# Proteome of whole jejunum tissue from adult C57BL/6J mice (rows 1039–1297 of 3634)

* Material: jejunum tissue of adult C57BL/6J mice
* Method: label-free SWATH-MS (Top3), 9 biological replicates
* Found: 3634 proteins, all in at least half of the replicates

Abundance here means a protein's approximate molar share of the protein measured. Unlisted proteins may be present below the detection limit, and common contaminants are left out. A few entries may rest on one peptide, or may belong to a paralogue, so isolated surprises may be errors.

Succinate dehydrogenase [ubiquinone] cytochrome b small subunit, mitochondrial (Sdhd) [Q9CXV1]: 0.022%; Serrate RNA effector molecule homolog (Srrt) [Q99MR6]: 0.022%; 26S proteasome non-ATPase regulatory subunit 8 (Psmd8) [Q9CX56]: 0.022%; Serine/threonine-protein phosphatase 2A activator (Ptpa) [P58389]: 0.022%; CD2-associated protein (Cd2ap) [Q9JLQ0]: 0.022%; Beta-hexosaminidase subunit alpha (Hexa) [P29416]: 0.021%; Leucine--tRNA ligase, cytoplasmic (Lars1) [Q8BMJ2]: 0.021%; Alpha-soluble NSF attachment protein (Napa) [Q9DB05]: 0.021%; Centromere protein V (Cenpv) [Q9CXS4]: 0.021%; Ras-related protein Rab-18 (Rab18) [P35293]: 0.021%.
Pre-mRNA-processing factor 40 homolog A (Prpf40a) [Q9R1C7]: 0.021%; Ras-related protein Rab-6A (Rab6a) [P35279]: 0.021%; Epidermal growth factor receptor kinase substrate 8-like protein 3 (Eps8l3) [Q91WL0]: 0.021%; Calmodulin-like protein 4 (Calml4) [Q91WQ9]: 0.021%; SNW domain-containing protein 1 (Snw1) [Q9CSN1]: 0.021%; Thiosulfate sulfurtransferase (Tst) [P52196]: 0.021%; Ran GTPase-activating protein 1 (Rangap1) [P46061]: 0.021%; ATPase family AAA domain-containing protein 3A (Atad3a) [Q925I1]: 0.021%; Rab-like protein 3 (Rabl3) [Q9D4V7]: 0.021%; UDP-glucuronosyltransferase 1A1 (Ugt1a1) [Q63886]: 0.021%.
Histidine--tRNA ligase, cytoplasmic (Hars1) [Q61035]: 0.021%; 7-methylguanosine phosphate-specific 5'-nucleotidase (Nt5c3b) [Q3UFY7]: 0.021%; Vacuolar protein sorting-associated protein 29 (Vps29) [Q9QZ88]: 0.021%; Pregnancy zone protein (Pzp) [Q61838]: 0.021%; Protein RCC2 (Rcc2) [Q8BK67]: 0.021%; Polypyrimidine tract-binding protein 3 (Ptbp3) [Q8BHD7]: 0.021%; Fibulin-5 (Fbln5) [Q9WVH9]: 0.021%; Peroxisomal acyl-coenzyme A oxidase 1 (Acox1) [Q9R0H0]: 0.021%; Trefoil factor 3 (Tff3) [Q62395]: 0.021%; NADH dehydrogenase [ubiquinone] 1 subunit C2 (Ndufc2) [Q9CQ54]: 0.021%.
Diacylglycerol O-acyltransferase 1 (Dgat1) [Q9Z2A7]: 0.021%; LIM domain-binding protein 3 (Ldb3) [Q9JKS4]: 0.021%; Alpha-adducin (Add1) [Q9QYC0]: 0.021%; NADH dehydrogenase [ubiquinone] 1 alpha subcomplex subunit 7 (Ndufa7) [Q9Z1P6]: 0.021%; Small nuclear ribonucleoprotein G (Snrpg) [P62309]: 0.021%; Ubiquitin thioesterase OTUB1 (Otub1) [Q7TQI3]: 0.021%; RB1-inducible coiled-coil protein 1 (Rb1cc1) [Q9ESK9]: 0.021%; COP9 signalosome complex subunit 4 (Cops4) [O88544]: 0.021%; N-alpha-acetyltransferase 50 (Naa50) [Q6PGB6]: 0.021%; Glutathione peroxidase 3 (Gpx3) [P46412]: 0.021%.
Vasodilator-stimulated phosphoprotein (Vasp) [P70460]: 0.021%; Hsp90 co-chaperone Cdc37 (Cdc37) [Q61081]: 0.021%; Large ribosomal subunit protein eL38 (Rpl38) [Q9JJI8]: 0.021%; Serine-threonine kinase receptor-associated protein (Strap) [Q9Z1Z2]: 0.021%; GrpE protein homolog 1, mitochondrial (Grpel1) [Q99LP6]: 0.021%; Hydroxymethylglutaryl-CoA lyase, mitochondrial (Hmgcl) [P38060]: 0.021%; Integrin alpha-3 (Itga3) [Q62470]: 0.021%; Septin-11 (Septin11) [Q8C1B7]: 0.021%; Annexin A3 (Anxa3) [O35639]: 0.021%; Y-box-binding protein 1 (Ybx1) [P62960]: 0.021%.
Mitochondrial inner membrane m-AAA protease component AFG3L2 (Afg3l2) [Q8JZQ2]: 0.02%; Angiogenin-4 (Ang4) [Q3TMQ6]: 0.02%; General vesicular transport factor p115 (Uso1) [Q9Z1Z0]: 0.02%; Propionyl-CoA carboxylase beta chain, mitochondrial (Pccb) [Q99MN9]: 0.02%; Peptidyl-prolyl cis-trans isomerase FKBP3 (Fkbp3) [Q62446]: 0.02%; Eukaryotic translation initiation factor 3 subunit H (Eif3h) [Q91WK2]: 0.02%; Lon protease homolog, mitochondrial (Lonp1) [Q8CGK3]: 0.02%; Acetyl-coenzyme A synthetase 2-like, mitochondrial (Acss1) [Q99NB1]: 0.02%; Reticulon-3 (Rtn3) [Q9ES97]: 0.02%; Dipeptidyl peptidase 1 (Ctsc) [P97821]: 0.02%.
Sodium-dependent phosphate transport protein 2B (Slc34a2) [Q9DBP0]: 0.02%; Serine protease inhibitor A3K (Serpina3k) [P07759]: 0.02%; FACT complex subunit SSRP1 (Ssrp1) [Q08943]: 0.02%; Acyl carrier protein, mitochondrial (Ndufab1) [Q9CR21]: 0.02%; Programmed cell death protein 10 (Pdcd10) [Q8VE70]: 0.02%; Inositol-3-phosphate synthase 1 (Isyna1) [Q9JHU9]: 0.02%; Vacuolar protein sorting-associated protein 26A (Vps26a) [P40336]: 0.02%; Calpain-2 catalytic subunit (Capn2) [O08529]: 0.02%; Guanine nucleotide-binding protein G(i) subunit alpha-2 (Gnai2) [P08752]: 0.02%; Glutaredoxin-3 (Glrx3) [Q9CQM9]: 0.02%.
Alanine aminotransferase 1 (Gpt) [Q8QZR5]: 0.02%; Nuclear pore complex protein Nup133 (Nup133) [Q8R0G9]: 0.02%; Importin-5 (Ipo5) [Q8BKC5]: 0.02%; CMP-N-acetylneuraminate-beta-galactosamide-alpha-2,3-sialyltransferase 4 (St3gal4) [Q91Y74]: 0.02%; Fatty acid-binding protein, heart (Fabp3) [P11404]: 0.02%; BAR/IMD domain-containing adapter protein 2-like 1 (Baiap2l1) [Q9DBJ3]: 0.02%; Microtubule-associated protein RP/EB family member 1 (Mapre1) [Q61166]: 0.02%; Calcium/calmodulin-dependent protein kinase type II subunit delta (Camk2d) [Q6PHZ2]: 0.02%; Acyl-coenzyme A thioesterase 13 (Acot13) [Q9CQR4]: 0.02%; KH domain-containing, RNA-binding, signal transduction-associated protein 1 (Khdrbs1) [Q60749]: 0.02%.
26S proteasome non-ATPase regulatory subunit 12 (Psmd12) [Q9D8W5]: 0.02%; Eukaryotic translation initiation factor 3 subunit I (Eif3i) [Q9QZD9]: 0.02%; rRNA 2'-O-methyltransferase fibrillarin (Fbl) [P35550]: 0.02%; Integrin beta-4 (Itgb4) [A2A863]: 0.02%; Peroxiredoxin-4 (Prdx4) [O08807]: 0.02%; Protein flightless-1 homolog (Flii) [Q9JJ28]: 0.02%; Costars family protein ABRACL (Abracl) [Q4KML4]: 0.02%; Metastasis-associated protein MTA2 (Mta2) [Q9R190]: 0.02%; 26S proteasome regulatory subunit 10B (Psmc6) [P62334]: 0.02%; Eukaryotic translation initiation factor 4H (Eif4h) [Q9WUK2]: 0.02%.
Alpha-N-acetylgalactosaminidase (Naga) [Q9QWR8]: 0.02%; Aminoacylase-1 (Acy1) [Q99JW2]: 0.02%; Carbonyl reductase [NADPH] 3 (Cbr3) [Q8K354]: 0.02%; Programmed cell death protein 4 (Pdcd4) [Q61823]: 0.02%; Transcription elongation factor A protein 1 (Tcea1) [P10711]: 0.02%; Actin-binding protein WASF2 (Wasf2) [Q8BH43]: 0.02%; Mannosyl-oligosaccharide glucosidase (Mogs) [Q80UM7]: 0.02%; Prostamide/prostaglandin F synthase (Prxl2b) [Q9DB60]: 0.02%; Acidic leucine-rich nuclear phosphoprotein 32 family member E (Anp32e) [P97822]: 0.02%; Serine/arginine repetitive matrix protein 2 (Srrm2) [Q8BTI8]: 0.02%.
Small ribosomal subunit protein uS19 (Rps15) [P62843]: 0.02%; Cingulin (Cgn) [P59242]: 0.02%; Isochorismatase domain-containing protein 1 (Isoc1) [Q91V64]: 0.02%; U1 small nuclear ribonucleoprotein A (Snrpa) [Q62189]: 0.02%; Phospholipase B1, membrane-associated (Plb1) [Q3TTY0]: 0.02%; Protein phosphatase 1 regulatory subunit 12B (Ppp1r12b) [Q8BG95]: 0.02%; Structural maintenance of chromosomes protein 2 (Smc2) [Q8CG48]: 0.02%; Serine/threonine-protein kinase PAK 2 (Pak2) [Q8CIN4]: 0.02%; Galanin peptides (Gal) [P47212]: 0.02%; U5 small nuclear ribonucleoprotein 40 kDa protein (Snrnp40) [Q6PE01]: 0.02%.
Phosphoglucomutase-1 (Pgm1) [Q9D0F9]: 0.02%; Dynamin-1-like protein (Dnm1l) [Q8K1M6]: 0.02%; PDZ and LIM domain protein 2 (Pdlim2) [Q8R1G6]: 0.02%; Peripherin (Prph) [P15331]: 0.02%; Ras-related protein Rap-1A (Rap1a) [P62835]: 0.02%; 26S proteasome non-ATPase regulatory subunit 1 (Psmd1) [Q3TXS7]: 0.02%; Mesothelin (Msln) [Q61468]: 0.02%; Apolipoprotein B-100 (Apob) [E9Q414]: 0.019%; Ubiquitin-conjugating enzyme E2 C (Ube2c) [Q9D1C1]: 0.019%; Galectin-6 (Lgals6) [O54891]: 0.019%.
Mitochondrial import inner membrane translocase subunit TIM44 (Timm44) [O35857]: 0.019%; Agrin (Agrn) [A2ASQ1]: 0.019%; Dynactin subunit 3 (Dctn3) [Q9Z0Y1]: 0.019%; NADH dehydrogenase [ubiquinone] 1 alpha subcomplex subunit 2 (Ndufa2) [Q9CQ75]: 0.019%; U2 small nuclear ribonucleoprotein A' (Snrpa1) [P57784]: 0.019%; Bifunctional epoxide hydrolase 2 (Ephx2) [P34914]: 0.019%; Dolichyl-diphosphooligosaccharide--protein glycosyltransferase subunit MAGT1 (Magt1) [Q9CQY5]: 0.019%; Echinoderm microtubule-associated protein-like 2 (Eml2) [Q7TNG5]: 0.019%; Guanine deaminase (Gda) [Q9R111]: 0.019%; Poly(U)-binding-splicing factor PUF60 (Puf60) [Q3UEB3]: 0.019%.
Cytochrome c oxidase assembly factor 3 homolog, mitochondrial (Coa3) [Q9D2R6]: 0.019%; Actin-related protein 2/3 complex subunit 1A (Arpc1a) [Q9R0Q6]: 0.019%; Medium-chain acyl-CoA ligase ACSF2, mitochondrial (Acsf2) [Q8VCW8]: 0.019%; Chloride intracellular channel protein 5 (Clic5) [Q8BXK9]: 0.019%; Biliverdin reductase A (Blvra) [Q9CY64]: 0.019%; 26S proteasome non-ATPase regulatory subunit 7 (Psmd7) [P26516]: 0.019%; Clustered mitochondria protein homolog (Cluh) [Q5SW19]: 0.019%; Large ribosomal subunit protein uL16 (Rpl10) [Q6ZWV3]: 0.019%; Gasdermin-E (Gsdme) [Q9Z2D3]: 0.019%; Vesicle-associated membrane protein 3 (Vamp3) [P63024]: 0.019%.
DnaJ homolog subfamily C member 3 (Dnajc3) [Q91YW3]: 0.019%; SUMO-conjugating enzyme UBC9 (Ube2i) [P63280]: 0.019%; cAMP-dependent protein kinase type II-alpha regulatory subunit (Prkar2a) [P12367]: 0.019%; B-cell receptor-associated protein 31 (Bcap31) [Q61335]: 0.019%; Sarcoplasmic/endoplasmic reticulum calcium ATPase 3 (Atp2a3) [Q64518]: 0.019%; Transcription elongation regulator 1 (Tcerg1) [Q8CGF7]: 0.019%; ATP synthase F(0) complex subunit j, mitochondrial (Atp5mj) [P56379]: 0.019%; Protein DEK (Dek) [Q7TNV0]: 0.019%; Nucleoside diphosphate kinase A (Nme1) [P15532]: 0.019%; Parathymosin (Ptms) [Q9D0J8]: 0.019%.
Tubulin beta-6 chain (Tubb6) [Q922F4]: 0.019%; 28 kDa heat- and acid-stable phosphoprotein (Pdap1) [Q3UHX2]: 0.019%; Importin-7 (Ipo7) [Q9EPL8]: 0.019%; (3R)-3-hydroxyacyl-CoA dehydrogenase (Hsd17b8) [P50171]: 0.019%; 26S proteasome non-ATPase regulatory subunit 11 (Psmd11) [Q8BG32]: 0.019%; Glutaminase kidney isoform, mitochondrial (Gls) [D3Z7P3]: 0.019%; Argininosuccinate lyase (Asl) [Q91YI0]: 0.019%; Hydroxymethylglutaryl-CoA synthase, cytoplasmic (Hmgcs1) [Q8JZK9]: 0.019%; Oxaloacetate tautomerase FAHD1, mitochondrial (Fahd1) [Q8R0F8]: 0.019%; Platelet-activating factor acetylhydrolase IB subunit beta (Pafah1b1) [P63005]: 0.019%.
N-alpha-acetyltransferase 15, NatA auxiliary subunit (Naa15) [Q80UM3]: 0.019%; Spermidine synthase (Srm) [Q64674]: 0.019%; Ubiquitin carboxyl-terminal hydrolase 9X (Usp9x) [P70398]: 0.019%; Transcription initiation factor IIB (Gtf2b) [P62915]: 0.019%; N-acetylgalactosaminyltransferase 7 (Galnt7) [Q80VA0]: 0.019%; Carboxylesterase 1D (Ces1d) [Q8VCT4]: 0.019%; Ubiquitin carboxyl-terminal hydrolase isozyme L5 (Uchl5) [Q9WUP7]: 0.019%; Cold shock domain-containing protein E1 (Csde1) [Q91W50]: 0.019%; Fibrinogen gamma chain (Fgg) [Q8VCM7]: 0.019%; Splicing factor 1 (Sf1) [Q64213]: 0.019%.
Eukaryotic translation initiation factor 5B (Eif5b) [Q05D44]: 0.019%; Sorting nexin-1 (Snx1) [Q9WV80]: 0.019%; DnaJ homolog subfamily A member 3, mitochondrial (Dnaja3) [Q99M87]: 0.019%; Aldose reductase-related protein 2 (Akr1b8) [P45377]: 0.019%; Outer mitochondrial transmembrane helix translocase (Atad1) [Q9D5T0]: 0.019%; Casein kinase I isoform alpha (Csnk1a1) [Q8BK63]: 0.019%; Bifunctional 3'-phosphoadenosine 5'-phosphosulfate synthase 1 (Papss1) [Q60967]: 0.019%; Endoplasmic reticulum-Golgi intermediate compartment protein 1 (Ergic1) [Q9DC16]: 0.019%; Alpha-centractin (Actr1a) [P61164]: 0.019%; Vesicle-associated membrane protein-associated protein B (Vapb) [Q9QY76]: 0.019%.
DnaJ homolog subfamily C member 7 (Dnajc7) [Q9QYI3]: 0.018%; Protein S100-A13 (S100a13) [P97352]: 0.018%; Copine-3 (Cpne3) [Q8BT60]: 0.018%; Leucine-rich PPR motif-containing protein, mitochondrial (Lrpprc) [Q6PB66]: 0.018%; Cleavage and polyadenylation specificity factor subunit 5 (Nudt21) [Q9CQF3]: 0.018%; NFU1 iron-sulfur cluster scaffold homolog, mitochondrial (Nfu1) [Q9QZ23]: 0.018%; DNA replication licensing factor MCM3 (Mcm3) [P25206]: 0.018%; Prostaglandin E synthase 2 (Ptges2) [Q8BWM0]: 0.018%; Regulator of chromosome condensation (Rcc1) [Q8VE37]: 0.018%; Phenylalanine--tRNA ligase alpha subunit (Farsa) [Q8C0C7]: 0.018%.
Beta-1,4 N-acetylgalactosaminyltransferase 1 (B4galnt1) [Q09200]: 0.018%; Adipocyte plasma membrane-associated protein (Apmap) [Q9D7N9]: 0.018%; 2-acylglycerol O-acyltransferase 2 (Mogat2) [Q80W94]: 0.018%; RNA-binding protein 47 (Rbm47) [Q91WT8]: 0.018%; Catenin alpha-2 (Ctnna2) [Q61301]: 0.018%; Ubiquinone biosynthesis protein COQ9, mitochondrial (Coq9) [Q8K1Z0]: 0.018%; Phosphoacetylglucosamine mutase (Pgm3) [Q9CYR6]: 0.018%; Lysosome-associated membrane glycoprotein 2 (Lamp2) [P17047]: 0.018%; Septin-9 (Septin9) [Q80UG5]: 0.018%; Ubiquitin carboxyl-terminal hydrolase 14 (Usp14) [Q9JMA1]: 0.018%.
Acetoacetyl-CoA synthetase (Aacs) [Q9D2R0]: 0.018%; Protein transport protein Sec24A (Sec24a) [Q3U2P1]: 0.018%; ATP-dependent Clp protease proteolytic subunit, mitochondrial (Clpp) [O88696]: 0.018%; DNA replication licensing factor MCM2 (Mcm2) [P97310]: 0.018%; Nucleolar and coiled-body phosphoprotein 1 (Nolc1) [E9Q5C9]: 0.018%; Electrogenic aspartate/glutamate antiporter SLC25A12, mitochondrial (Slc25a12) [Q8BH59]: 0.018%; Calpastatin (Cast) [P51125]: 0.018%; Fibrillin-1 (Fbn1) [Q61554]: 0.018%; Mitochondrial import inner membrane translocase subunit TIM50 (Timm50) [Q9D880]: 0.018%; Nuclear mitotic apparatus protein 1 (Numa1) [E9Q7G0]: 0.018%.
Solute carrier family 15 member 1 (Slc15a1) [Q9JIP7]: 0.018%; Ribosome maturation protein SBDS (Sbds) [P70122]: 0.018%; Transferrin receptor protein 1 (Tfrc) [Q62351]: 0.018%; Isoleucine--tRNA ligase, mitochondrial (Iars2) [Q8BIJ6]: 0.018%; Septin-2 (Septin2) [P42208]: 0.018%; ADP-ribosylation factor 5 (Arf5) [P84084]: 0.018%; Protein transport protein Sec23A (Sec23a) [Q01405]: 0.018%; Adenylosuccinate lyase (Adsl) [P54822]: 0.018%; Fermitin family homolog 2 (Fermt2) [Q8CIB5]: 0.018%; Extended synaptotagmin-1 (Esyt1) [Q3U7R1]: 0.018%.
DNA replication licensing factor MCM7 (Mcm7) [Q61881]: 0.018%; Casein kinase II subunit beta (Csnk2b) [P67871]: 0.018%; ATP synthase F(1) complex subunit epsilon, mitochondrial (Atp5f1e) [P56382]: 0.018%; Ras-related protein Rab-14 (Rab14) [Q91V41]: 0.018%; Alpha-parvin (Parva) [Q9EPC1]: 0.018%; Mitochondrial-processing peptidase subunit beta (Pmpcb) [Q9CXT8]: 0.018%; 7-dehydrocholesterol reductase (Dhcr7) [O88455]: 0.018%; Growth hormone-inducible transmembrane protein (Ghitm) [Q91VC9]: 0.018%; DnaJ homolog subfamily B member 11 (Dnajb11) [Q99KV1]: 0.018%; CCHC-type zinc finger nucleic acid binding protein (Cnbp) [P53996]: 0.018%.
Transformer-2 protein homolog beta (Tra2b) [P62996]: 0.018%; Branched-chain-amino-acid aminotransferase, mitochondrial (Bcat2) [O35855]: 0.018%; Transforming protein RhoA (Rhoa) [Q9QUI0]: 0.018%; Serine/threonine-protein phosphatase 2A 55 kDa regulatory subunit B alpha isoform (Ppp2r2a) [Q6P1F6]: 0.018%; Protein cordon-bleu (Cobl) [Q5NBX1]: 0.018%; V-type proton ATPase subunit E 1 (Atp6v1e1) [P50518]: 0.018%; Trehalase (Treh) [Q9JLT2]: 0.017%; Calcyclin-binding protein (Cacybp) [Q9CXW3]: 0.017%; Polymeric immunoglobulin receptor (Pigr) [O70570]: 0.017%; Eukaryotic translation initiation factor 2A (Eif2a) [Q8BJW6]: 0.017%.
ER membrane protein complex subunit 1 (Emc1) [Q8C7X2]: 0.017%; Dihydrofolate reductase (Dhfr) [P00375]: 0.017%; Plasminogen receptor (KT) (Plgrkt) [Q9D3P8]: 0.017%; Interleukin enhancer-binding factor 2 (Ilf2) [Q9CXY6]: 0.017%; Pyridoxal phosphate homeostasis protein (Plpbp) [Q9Z2Y8]: 0.017%; IST1 homolog (Ist1) [Q9CX00]: 0.017%; Matrin-3 (Matr3) [Q8K310]: 0.017%; ADP-ribosylation factor GTPase-activating protein 2 (Arfgap2) [Q99K28]: 0.017%; Exportin-1 (Xpo1) [Q6P5F9]: 0.017%; Phosphatidylinositol transfer protein alpha isoform (Pitpna) [P53810]: 0.017%.
Eukaryotic translation initiation factor 4 gamma 2 (Eif4g2) [Q62448]: 0.017%; Myotrophin (Mtpn) [P62774]: 0.017%; Tight junction protein 1 (Tjp1) [P39447]: 0.017%; 4-aminobutyrate aminotransferase, mitochondrial (Abat) [P61922]: 0.017%; Sorting nexin-6 (Snx6) [Q6P8X1]: 0.017%; Mannose-1-phosphate guanylyltransferase regulatory subunit alpha (Gmppa) [Q922H4]: 0.017%; S-adenosylmethionine synthase isoform type-2 (Mat2a) [Q3THS6]: 0.017%; BUB3-interacting and GLEBS motif-containing protein ZNF207 (Znf207) [Q9JMD0]: 0.017%; Protein NipSnap homolog 2 (Nipsnap2) [O55126]: 0.017%.